## CYP51A1 (Lanosterol 14-alpha demethylase), Gallus gallus

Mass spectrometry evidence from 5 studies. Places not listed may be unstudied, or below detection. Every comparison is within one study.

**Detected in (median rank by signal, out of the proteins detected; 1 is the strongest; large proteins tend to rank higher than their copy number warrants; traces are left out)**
* DT40 cells  #250 of 4100 (1 study)
* brain  #850 of 6300 (1 study)
* liver  #790 of 5300 (1 study)
* bursa of Fabricius (Gallus gallus with Reticuloendotheliosis virus)  #3400 of 5600 (1 study)

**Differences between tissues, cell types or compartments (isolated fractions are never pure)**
* Gallus gallus embryo cells | migrasomes (collagen) vs cell body | 1.5× higher (n=3)